Title: Utp14a – U3 small nucleolar RNA-associated protein 14 homolog A, Mus musculus

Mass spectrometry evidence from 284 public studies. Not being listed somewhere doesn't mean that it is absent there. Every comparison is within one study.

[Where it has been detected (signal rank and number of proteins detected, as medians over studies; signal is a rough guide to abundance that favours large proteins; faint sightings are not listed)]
* back skin [#290 of 3600 (1 study)]
* forepaw [#360 of 3500 (1 study)]
* cancer-associated fibroblasts [#560 of 5500 (1 study)]
* ML-1 cells [#710 of 7000 (1 study)]
* B16-F10 cells [#770 of 7400 (1 study)]
* lymph node T cells [#800 of 7000 (1 study)]
* CGR8 cells [#760 of 6000 (1 study)]
* gastruloids [#740 of 5000 (1 study)]
* LLC cells [#770 of 5500 (1 study)]
* lung adenocarcinoma cells [#780 of 5500 (1 study)]
* pluripotent stem cells [#890 of 7000 (1 study)]
* Th2 cells [#910 of 7200 (2 studies, 300 to 1500)]
* colon epithelium (Mus musculus with Citrobacter rodentium) [#880 of 6300 (1 study)]
* activated CD4+ T cells [#770 of 4600 (2 studies, 720 to 810)]
* blood progenitor cells [#1100 of 8300 (1 study)]
* Hepa 1-6 cells [#1200 of 7800 (1 study)]
* Th17 cells [#970 of 4600 (2 studies, 820 to 1100)]
* activated B cells [#1300 of 7800 (2 studies, 890 to 1700)]
* preCFU-E bone marrow progenitors [#970 of 4400 (1 study)]
* embryonic stem cells [#1100 of 5000 (23 studies, middle half 680 to 1400)]
* CD8+ T cells [#1300 of 6600 (13 studies, middle half 690 to 1900)]
* MH22a cells [#1300 of 6300 (1 study)]
* embryo [#1300 of 5700 (1 study)]
* tenocytes [#1400 of 6200 (1 study)]
* head [#1400 of 5800 (1 study)]
* naive CD8+ T cells [#1200 of 4700 (2 studies, 800 to 1700)]
* BMA3.1A7 cells [#1400 of 5500 (1 study)]
* E0771 cells [#1400 of 6000 (1 study)]
* Ba/F3 cells [#1300 of 4900 (3 studies, 940 to 1400)]
* cytotoxic T cells [#1600 of 6600 (5 studies, 1400 to 1700)]
* muscle satellite cells [#1000 of 2700 (1 study)]
* retinal progenitor cells [#1300 of 4700 (1 study)]
* immortalized macrophages [#1400 of 4900 (1 study)]
* posterior presomitic mesoderm [#1700 of 7400 (1 study)]
* BV-2 cells [#1600 of 6100 (4 studies, 1100 to 2300)]
* Renca cells [#610 of 920 (1 study)]
* anterior presomitic mesoderm [#1800 of 7500 (1 study)]
* CLU177 cells [#1300 of 4100 (1 study)]
* somites [#1800 of 7500 (1 study)]
* preMegE bone marrow progenitors [#1400 of 4200 (1 study)]
* colon epithelial cells [#1800 of 6800 (3 studies, 1600 to 2200)]
* spermatocytes [#1900 of 7000 (1 study)]
* fibroblasts [#1800 of 6400 (2 studies, 1600 to 2000)]
* LM3 cells [#1700 of 5800 (1 study)]
* immortalized bone marrow-derived macrophages [#1600 of 4800 (4 studies, 740 to 2400)]
* pre-B cells [#1300 of 3100 (1 study)]
* B16 cells [#1700 of 5600 (1 study)]
* T cells [#1800 of 6100 (3 studies, 1200 to 2700)]
* B cells [#1800 of 6000 (3 studies, 950 to 2500)]
* Neuro-2a cells [#2000 of 6900 (3 studies, 1700 to 2300)]
* Pfa1 cells [#1500 of 4100 (1 study)]
* embryo head [#2100 of 7400 (1 study)]
* spleen B cells [#1900 of 5900 (2 studies, 1800 to 2000)]
* intestinal organoids [#1800 of 5300 (2 studies, 1400 to 2200)]
* J774A.1 cells [#1900 of 5900 (1 study)]
* IMG microglial cells [#2200 of 7700 (2 studies, 1800 to 2600)]
* hepatoma cells [#2300 of 8600 (1 study)]
* primary myoblasts [#1800 of 5000 (2 studies, 1200 to 2400)]
* GT1-7 cells [#1600 of 4200 (1 study)]
* neural stem cells [#2000 of 6000 (2 studies, 1200 to 2800)]
* Pfa1 embryonic fibroblasts [#1400 of 2800 (1 study)]
* embryonic fibroblasts [#2100 of 6400 (19 studies, middle half 1400 to 3000)]
* lung tumor-derived cells [#1200 of 2000 (1 study)]
* lineage-negative bone marrow cells [#1700 of 4000 (1 study)]
* peritoneal exudate cells [#1800 of 4700 (1 study)]
* RAW264.7 cells [#1900 of 5300 (3 studies, 1700 to 2800)]
* kidney medullary cells [#1800 of 4200 (1 study)]
* naive CD4+ T cells [#1700 of 3800 (3 studies, 1500 to 2100)]
* mammary tumor cells [#1400 of 2700 (1 study)]
* iKras PDAC cells [#2000 of 5100 (1 study)]
* CD4+ T cells [#2300 of 7100 (7 studies, 1100 to 3100)]
* spermatogonia [#2200 of 5900 (2 studies)]
* inhibitory forebrain neurons [#1700 of 3800 (1 study)]
* intestinal crypts [#1800 of 4100 (1 study)]
* pancreatic cancer cells [#2500 of 7100 (1 study)]
* spinal cord stem cell cultures [#2100 of 4900 (1 study)]
* AML cells [#2200 of 5600 (1 study)]
* hepatocytes [#2400 of 6600 (3 studies, 2000 to 4100)]
* NIH-3T3 cells [#2200 of 5300 (6 studies, 1400 to 2900)]
* T-cell blasts [#2000 of 4100 (1 study)]
* pancreatic cancer organoids [#2200 of 5100 (1 study)]
* hematopoietic progenitor cells [#2500 of 6600 (1 study)]
* activated splenocytes [#2300 of 5000 (1 study)]
* blastocyst [#2100 of 4400 (3 studies, 1300 to 2300)]
* osteoclasts [#1900 of 3400 (1 study)]
* C2C12 cells [#2500 of 6100 (2 studies, 1600 to 3400)]
* small cell lung cancer cells [#2500 of 5700 (1 study)]
* bone marrow-derived macrophages [#2700 of 7100 (4 studies, 1800 to 3700)]
* bone marrow pro/pre-B cells [#2200 of 4200 (1 study)]
* MutuDC cells [#2700 of 6400 (1 study)]
* MEF cells [#2500 of 5100 (1 study)]
* marginal zone B cells [#2400 of 4900 (1 study)]
* splenic marginal zone B cells [#2400 of 4900 (1 study)]
* muscle stem cells [#2700 of 5900 (2 studies, 2100 to 3300)]
* NCU10K cells [#2200 of 3600 (1 study)]
* pancreatic epithelial cells [#2700 of 5400 (1 study)]
* Y1 cells [#2100 of 3400 (1 study)]
* γδT17 cells [#2900 of 6100 (1 study)]
* gastric epithelial cells [#2500 of 4400 (1 study)]
* cortical neurons [#2800 of 5500 (3 studies, 2700 to 3400)]
* thymus [#3300 of 7900 (2 studies, 3200 to 3500)]
* bEnd.3 cells [#2800 of 5600 (1 study)]
* mIMCD-3 cells [#2700 of 5100 (2 studies, 2000 to 3400)]
* AML12 cells [#2400 of 4100 (3 studies, 1900 to 3500)]
* MIN6 cells [#3500 of 8300 (1 study)]
* bone marrow monocytes [#2500 of 4100 (1 study)]
* KPK cells [#2400 of 3700 (1 study)]
* N9 microglia [#3100 of 6300 (1 study)]
* spleen [#3600 of 8100 (7 studies, 1300 to 4800)]
* peritoneal mast cells [#2700 of 4700 (1 study)]
* natural killer cells [#2800 of 4600 (2 studies, 2700 to 2800)]
* cortical neurons (Mus musculus with West Nile virus) [#2900 of 4800 (1 study)]
* liver [#3500 of 7000 (13 studies, middle half 3000 to 4400)]
* macrophages [#3100 of 5500 (2 studies, 2700 to 3500)]
* spinal cord neural stem cells [#3100 of 5400 (1 study)]
* lung tumor [#2900 of 4400 (1 study)]
* microglia [#3600 of 6700 (6 studies, 1000 to 5500)]
* mast cells [#3500 of 6600 (1 study)]
* ovary [#3700 of 6900 (2 studies, 3500 to 3800)]
* Hoxb8 progenitor cells [#3100 of 4800 (1 study)]
* NSC-34 cells [#3600 of 6300 (1 study)]
* Hoxb8-derived macrophages [#3300 of 5100 (2 studies, 2700 to 3900)]
* skin fibroblasts [#3300 of 5400 (1 study)]
* glomerulus [#3900 of 7400 (2 studies, 3900 to 4000)]
* heart [#3200 of 4900 (1 study)]
* blood myeloid cells [#3600 of 6000 (1 study)]
* lung [#3300 of 5000 (2 studies, 3100 to 3500)]
* femur [#3700 of 6200 (1 study)]
* podocytes [#4100 of 7400 (1 study)]
* pancreas [#4100 of 7400 (2 studies, 3900 to 4300)]
* glomeruli [#4800 of 9700 (1 study)]
* kidney [#4600 of 8700 (2 studies, 3300 to 5900)]
* paw skin [#4100 of 6900 (2 studies, 3800 to 4400)]
* cardiac outflow tract [#3900 of 6200 (1 study)]
* colon [#4800 of 8800 (3 studies, 3900 to 5900)]
* pelvis [#4000 of 6100 (1 study)]
* bone marrow inflammatory monocytes [#4200 of 6700 (1 study)]
* intestinal epithelial cells [#4500 of 7300 (1 study)]
* diaphragm [#4200 of 6100 (1 study)]
* peritoneal macrophages [#4400 of 6800 (1 study)]
* testis [#5100 of 8900 (2 studies, 3500 to 6800)]
* forearm bone [#4400 of 6400 (1 study)]
* lung fibroblasts [#4700 of 7100 (1 study)]
* forebrain [#5100 of 7600 (1 study)]
* gonadal white adipocytes [#5300 of 7600 (1 study)]
* spinal cord macrophages [#5700 of 8400 (1 study)]
* brain [#6600 of 10000 (2 studies, 6400 to 6800)]

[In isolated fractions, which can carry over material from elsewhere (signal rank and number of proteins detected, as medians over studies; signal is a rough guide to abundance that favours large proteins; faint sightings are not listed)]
* embryonic stem cells, mitotic chromosomes [#110 of 3100 (1 study)]
* pluripotent stem cells, chromatin [#210 of 5600 (1 study)]
* embryonic stem cells, nucleus [#200 of 4900 (2 studies, 160 to 250)]
* embryonic stem cells, chromatin [#210 of 3400 (6 studies, 49 to 390)]
* epiblast stem cells, chromatin [#260 of 4000 (1 study)]
* early differentiated embryonic stem cells, chromatin [#330 of 4200 (1 study)]
* iKras PDAC cells, RNA-bound proteins (OOPS interface) [#270 of 2200 (1 study)]
* embryonic stem cells, acid-extracted histones [#220 of 1200 (1 study)]
* C2C12 cells, nucleus [#830 of 5800 (1 study)]
* forebrain excitatory neurons, nucleus [#520 of 2100 (1 study)]
* embryonic stem cells, nuclear extract [#820 of 3800 (1 study)]
* stem cells, chromatin [#1300 of 4600 (1 study)]
* bone marrow, cytoplasm [#2400 of 8000 (1 study)]

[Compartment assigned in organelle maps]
* nucleus [liver, RAW264.7 cells]
* nucleolus [liver]
* nucleus, non-chromatin [E14TG2a cells]

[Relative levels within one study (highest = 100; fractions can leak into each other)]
* blastocyst 100, morula 62, 8-cell embryo 47, late 1-cell embryo 30, down to late 2-cell embryo 19
* BV-2 cells 100, microglia 49, cultured microglia 9
* fractions of neural stem cells: nucleus 100, whole 33, cytosol 31

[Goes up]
* 8-cell embryo vs 4-cell embryo, in mouse oocytes and preimplantation embryos: 1.8× (n=3)
* LPS + IL-4 stimulation vs naive, in primary B cells from mouse lymph nodes, activated in culture: 4.3× (n=3)
* activated vs naive, in primary B cells from mouse lymph nodes: 2.9× (n=3)
* LPS and IL-4 (24 h) vs naive, in CD19+ B cells sorted from lymph nodes of adult C57BL/6 mice: 2.6× (n=3)
* anti-CD40 + IL-4 (40 h) vs naive, in B cells purified from lymph nodes of adult C57BL/6 mice: 2.3× (n=3)
* anti-IgM (40 h) vs naive, in B cells purified from lymph nodes of adult C57BL/6 mice: 1.9× (n=3)
* anti-IgM + anti-CD40 (40 h) vs naive, in B cells purified from lymph nodes of adult C57BL/6 mice: 2.5× (n=3)
* anti-IgM + anti-CD40 + IL-4 (40 h) vs naive, in B cells purified from lymph nodes of adult C57BL/6 mice: 2.6× (n=3)
* anti-IgM + IL-4 (40 h) vs naive, in B cells purified from lymph nodes of adult C57BL/6 mice: 2.3× (n=3)
* blastocyst vs full-grown oocyte, in blastocysts from C57BL/6J female x PWK/PhJ male mice, cultured in vitro from 8-cell embryos vs full-grown oocytes of C57BL/6J female mice: quantified only in Blastocyst (n=2)
* leukemia with heterozygous mutant IL7R vs control pro/pre-B cells, in sorted CD45-intermediate B220-intermediate IgM-negative pro- and pre-B cell precursors from bone marrow of mice: 1.6× (n=3)
* leukemia with homozygous mutant IL7R vs control pro/pre-B cells, in sorted CD45-intermediate B220-intermediate IgM-negative pro- and pre-B cell precursors from bone marrow of mice: 1.8× (n=3)
* CD3/CD28 activation for 24 h vs non-stimulated, empty vector, in primary CD4+ T cells from mice transduced with an empty vector: 1.5× (n=4)
* CD3/CD28 activation for 48 h vs non-stimulated, empty vector, in primary CD4+ T cells from mice transduced with an empty vector: 1.6× (n=4)
* CD3/CD28 stimulation for 48 h vs not stimulated, Foxk1 knockout, in CD8+ T cells from wild-type mice: 1.6× (n=4)
* wild-type C. rodentium-attached cells (6 dpi) vs uninfected, in EpCAM+ colonic epithelial cells sorted from distal colon of C57BL/6 mice: 1.6× (n=3)
* CRM12 C. rodentium-attached cells (6 dpi) vs uninfected, in EpCAM+ colonic epithelial cells sorted from distal colon of C57BL/6 mice: 1.8× (n=3)
* ZNG1 mutant vs wild type, both with Beng50, in cultured mouse cells with mutant ZNG1 vs cultured mouse cells with wild-type ZNG1: 1.5× (n=4)
* CYLD-deficient vs wild-type, day 4 of reprogramming, in mouse embryonic fibroblasts and early iPSC colonies during reprogramming with Yamanaka factors: 1.8× (n=3)
* day 3 vs day 0 of reprogramming, CYLD-deficient, in mouse embryonic fibroblasts and early iPSC colonies during reprogramming with Yamanaka factors: 1.8× (n=3)
* serum/LIF steady state vs 2iL ground state, in mouse E14Tg2a embryonic stem cells: 1.6× (n=3)
* 2iL to serum/LIF for 3 days vs 2iL, in mouse E14Tg2a embryonic stem cells: 1.6× (n=3)
* 2iL to serum/LIF for 7 days vs 2iL, in mouse E14Tg2a embryonic stem cells: 1.5× (n=3)
* CMTR1 conditional knockout (Emx1-Cre) vs wild type, in hippocampus of 10-week-old male mice: 1.4× (n=4)
* wild-type Citrobacter rodentium infection vs uninfected, in intestinal epithelial cells isolated from the colon of mice: 2.3× (n=2)
* ischemia-reperfusion injury vs sham, both on control diet, in kidney of male mice: 2× (n=3)
* liver-specific Lonp1 knockout vs wild type, in liver of mice: 3× (n=3)
* osmotic stress (sucrose 450 mosm/L, 24 h) vs control medium, both mock transfected, in mouse embryonic fibroblast (MEF) cells: 1.8× (n=5)
* osmotic stress (sucrose 450 mosm/L, 24 h) vs control medium, both Bpgm knockdown, in mouse embryonic fibroblast (MEF) cells: 1.9× (n=5)
* 24 h activation with anti-CD3/CD28 vs resting, young mice, in naive CD4+ T cells purified from spleens of mice: 6× (n=3)
* valinomycin vs vehicle, in mouse NIH-3T3 fibroblasts: 3.1× (n=3)
* spared nerve injury vs sham surgery, 14 days after, in sciatic nerve of 4-week-old female mice: quantified only in female 4w SNI d14 (n=5)

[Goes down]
* Myc knockout vs control, in splenic follicular B cells from mice, sorted and activated in culture with anti-IgM and IL-4 for 24 h: 1.5× (n=3)
* rapamycin vs no rapamycin, both with anti-IgM + anti-CD40 + IL-4, in primary B cells from mouse lymph nodes, activated in culture: 1.5× (n=3)
* 4 weeks vs 1 week of age, in brain of C57BL/6J mice: 3.6× (n=9)
* 24 h starvation vs untreated, in cultured Kras-driven mouse cancer cells (PMXS vector control line): 1.3× (n=3)
* C. rodentium-attached vs non-attached cells, wild-type infection at 6 dpi, in EpCAM+ colonic epithelial cells sorted from distal colon of C57BL/6 mice: 2.1× (n=3)
* C. rodentium-attached vs non-attached cells, CRM12 infection at 6 dpi, in EpCAM+ colonic epithelial cells sorted from distal colon of C57BL/6 mice: 1.6× (n=3)
* oxaliplatin (50 uM, 48 h) vs vehicle, in cultured dorsal root ganglion explants of adult wild-type mice: quantified only in Vehicle (n=4)
* oxaliplatin (25 uM, 48 h) vs vehicle, in cultured dorsal root ganglion explants of adult wild-type mice: quantified only in Vehicle (n=4)
* 2i + LIF medium vs serum + LIF medium, in chromatin purified by SPACE from 46C mouse embryonic stem cells: 1.6× (n=2)
* epiblast-like cells (48 h differentiation) vs naive embryonic stem cells, both wild type, in epiblast-like cells differentiated for 48 h from mouse J1 embryonic stem cells vs naive mouse J1 embryonic stem cells cultured in 2i/LIF: 1.7× (n=3)
* differentiated enterocyte-like state (Wnt inhibition with IWP-2) vs crypt-like state (Wnt stimulation with CHIR99021), in mini-gut organoids grown from mouse Lgr5+ intestinal stem cells in Matrigel: 8.1× (n=3)
* differentiated (Wnt inhibition, IWP-2) vs crypt-like (Wnt stimulation, CHIR99021), in mini-gut organoids grown in Matrigel from mouse Lgr5+ intestinal stem cells: 8.2× (n=3)
* 4 weeks vs 1 week of age, in kidney of C57BL/6J mice: 2.5× (n=10)
* poly(I:C) (10 µg/ml, 24 h) vs untrained, in macrophages differentiated in culture from mouse Hoxb8 progenitors with M-CSF: 2.1× (n=4)
* postnatal day 5 vs day 2, in oocytes isolated from mouse ovaries: 4.4× (n=6)
* zygotene vs leptotene spermatocytes, in sorted male germ cells from mouse testis: 2.5× (n=3)

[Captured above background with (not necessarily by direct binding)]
* MECP2 BioID pull-down vs luciferase BioID control, in BioID streptavidin pull-downs from cultured mouse cortical neurons: 2.6× (n=3)
* flow-sorted mitotic chromosomes vs mitotic lysate pellet, in mitotic lysate pellet of metaphase-arrested mouse E14Tg2a embryonic stem cells: 5.1× (n=3)
* TET1 pull-down from wild-type cells vs Tet1 knockout cells, in anti-TET1 ChIP-MS pull-downs from mouse embryonic stem cells grown in serum plus LIF: quantified only in wild type (n=3)
* EU-labelled vs no-EU control, 0 h of NANOG degradation, in EU-RNA click-chemistry pull-downs from mouse embryonic stem cells: 8.1× (n=3)
* EU-labelled vs no-EU control, 2 h of NANOG degradation, in EU-RNA click-chemistry pull-downs from mouse embryonic stem cells: 6.6× (n=3)
* EU-labelled vs no-EU control, 6 h of NANOG degradation, in EU-RNA click-chemistry pull-downs from mouse embryonic stem cells: 4.1× (n=3)
* HRP-coated E. coli phagosome labeling vs unlabeled E. coli control, in phagosome lumen proximity-labeling pull-downs from immortalized mouse bone marrow-derived macrophages: quantified only in HRP E. coli (n=3)
* double-stranded ISD vs single-stranded ISD DNA, in nucleic acid affinity pull-downs from lysates of mouse RAW 264.7 macrophages: 2.4× (n=4)
* RNA:ISD hybrid vs single-stranded ISD DNA, in nucleic acid affinity pull-downs from lysates of mouse RAW 264.7 macrophages: 2.4× (n=4)
* EED pull-down from wild-type vs Eed knockout cells, in anti-EED pull-downs from mouse trophoblast stem cells: 3.1× (n=3)

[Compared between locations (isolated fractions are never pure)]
* CD11b-high vs CD11b-low precursors, both from control mice, in Mus musculus bone marrow monocytes: 1.7× lower (n=4)
* cerebellum vs frontal cortex, in Mus musculus: 1.8× higher (n=8)
* kidney vs liver, ZT4, in Mus musculus nuclear extract: 1.8× lower (n=3)
* liver vs brain, in Mus musculus: 1.8× higher (n=2)
* lung vs liver, ZT7, in Mus musculus nuclear extract: 2.6× lower (n=3)
* nucleus vs whole cell input, in mouse neural stem cells: 3.1× higher (n=4)
* nucleus vs cytosol, in mouse neural stem cells: 3.2× higher (n=4)
* TIS vs parental cell lysate, in Mus musculus T-cell blasts: 6.3× lower (n=3)
* exosomes vs parental cell lysate, in Mus musculus T-cell blasts: 8.8× lower (n=3)
* exosomes vs parental cell lysate, in Mus musculus T-cell blasts: 1.9× lower (n=3)

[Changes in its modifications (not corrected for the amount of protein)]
* S302 phosphorylation (Q640M1): high KCl (56 mM, 5 min) vs low KCl (5.6 mM, 5 min), in cultured hippocampal neurons from mouse embryos (DIV21): 2× higher (n=4)
* S341 and/or S343 phosphorylation (Q640M1): BVD-523 vs no inhibitor, wild-type Erk1, day 3, in mouse NIH3T3 cell clones stably expressing human Erk1: 5.3× higher (n=3)
* S432 phosphorylation (Q640M1): EPO vs untreated, wild-type JAK2, in mouse Ba/F3 pro-B cells expressing JAK2: quantified only in WT EPO (n=4)
* S432 phosphorylation (Q640M1): ruxolitinib and EPO vs EPO alone, wild-type JAK2, in mouse Ba/F3 pro-B cells expressing JAK2: quantified only in WT EPO (n=4)
* S52 phosphorylation (Q640M1): 4OHT induction of cRAF-ErT2 (2 h) vs non-induced, both with DMSO, in Erk1-knockout, Erk2-null mouse embryonic stem cells expressing analogue-sensitive Erk2 Q103A and inducible cRAF-ErT2: 1.5× lower (n=3)
* S531 phosphorylation (Q640M1): 32 °C vs 37 °C, both in 350 mOsm/l medium, in quiescent primary lung fibroblasts from mice, grown to confluence in culture: 2.5× lower (n=2)
* S567 phosphorylation (Q640M1): 72 h of epiblast-like cell induction vs untreated, in mouse embryonic stem cells (E14TG2a) differentiated towards epiblast-like cells: 1.9× higher (n=4)
* S738 phosphorylation (Q640M1): Ybx1 shRNA knockdown vs non-targeting shRNA, in mouse Ba/F3 pro-B cells expressing JAK2 V617F: 2.3× lower (n=4)